## Canis lupus Ras-related protein Rab-9A (RAB9A) [P24408]

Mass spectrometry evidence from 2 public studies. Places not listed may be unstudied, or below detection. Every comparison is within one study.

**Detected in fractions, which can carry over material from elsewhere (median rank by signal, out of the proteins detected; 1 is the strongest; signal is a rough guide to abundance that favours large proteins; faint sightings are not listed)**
- dog uterine stromal cells, extracellular vesicles	rank 280 of 2200 (1 study)

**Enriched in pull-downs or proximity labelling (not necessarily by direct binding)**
- claudin 10b pull-down vs GFP alone, in anti-GFP pull-downs from MDCK-C7 cells expressing tagged human claudins or GFP: 2.9-fold (n=4)
- claudin 12 pull-down vs GFP alone, in anti-GFP pull-downs from MDCK-C7 cells expressing tagged human claudins or GFP: 3-fold (n=4)
- claudin 15 pull-down vs GFP alone, in anti-GFP pull-downs from MDCK-C7 cells expressing tagged human claudins or GFP: 3.4-fold (n=4)
- claudin 5 pull-down vs GFP alone, in anti-GFP pull-downs from MDCK-C7 cells expressing tagged human claudins or GFP: 2.7-fold (n=4)